**Tc00.1047053511049.40 – leucine--tRNA ligase in Trypanosoma cruzi**

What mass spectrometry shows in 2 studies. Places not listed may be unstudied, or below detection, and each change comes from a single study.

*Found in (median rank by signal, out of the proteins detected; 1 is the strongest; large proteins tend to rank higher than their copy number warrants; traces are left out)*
- epimastigotes — no. 160 of 7500 (1 study)
- trypomastigotes — no. 220 of 3400 (1 study)
- amastigotes — no. 310 of 4700 (1 study)
- cultured cells — no. 610 of 1900 (1 study)
- cultured cells — no. 650 of 1900 (1 study)

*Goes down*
- amastigote vs epimastigote stage, in Trypanosoma cruzi CL Brener parasites: 2.5× (n=8)